**Interaction partners of C-terminally Strep-HA-tagged UBASH3B in human HEK293 Flp-In T-REx cells**

UBASH3B (also called STS-1 or TULA-2) is a protein tyrosine phosphatase with a ubiquitin-associated (UBA) domain and an SH3 domain. It dampens tyrosine kinase signalling and works alongside the CBL family of ubiquitin ligases. The study found it recruited to the TNF receptor signalling complex. Here UBASH3B carrying a Strep-HA tag at its C-terminus was expressed from a doxycycline-inducible locus in HEK293 cells and purified with its bound proteins, and these pull-downs were compared with pull-downs of a tagged GFP control.

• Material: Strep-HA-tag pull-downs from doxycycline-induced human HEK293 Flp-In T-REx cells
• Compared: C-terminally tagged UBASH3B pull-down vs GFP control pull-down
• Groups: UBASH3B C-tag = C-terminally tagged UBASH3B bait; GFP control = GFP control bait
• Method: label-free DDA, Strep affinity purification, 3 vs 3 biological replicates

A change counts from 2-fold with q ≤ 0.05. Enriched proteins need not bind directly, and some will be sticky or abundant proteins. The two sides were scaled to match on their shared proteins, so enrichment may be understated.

Of 1787 proteins compared, 7 were enriched.

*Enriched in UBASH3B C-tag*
UBASH3B (Ubiquitin-associated and SH3 domain-containing protein B) [Q8TF42]: 52000-fold; ANKRD54 (Ankyrin repeat domain-containing protein 54) [Q6NXT1]: 20-fold; UBA52/RPS27A/UBB/… (Ubiquitin-ribosomal protein eL40 fusion protein) [P62987]: 2.7-fold; MID1IP1 (Mid1-interacting protein 1) [Q9NPA3]: 2.6-fold.

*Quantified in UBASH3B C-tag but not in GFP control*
CBLB (E3 ubiquitin-protein ligase CBL-B) [Q13191]: 3/3 replicates; CBL (E3 ubiquitin-protein ligase CBL) [P22681]: 3/3 replicates; CARM1 (Histone-arginine methyltransferase CARM1) [Q86X55]: 3/3 replicates.

The E3 ubiquitin ligases CBL and CBL-B, established UBASH3B partners, were detected only with the bait. Ubiquitin is modestly enriched, which fits the bait's ubiquitin-binding UBA domain. The bait was overexpressed, so some associations may be stronger than at endogenous levels.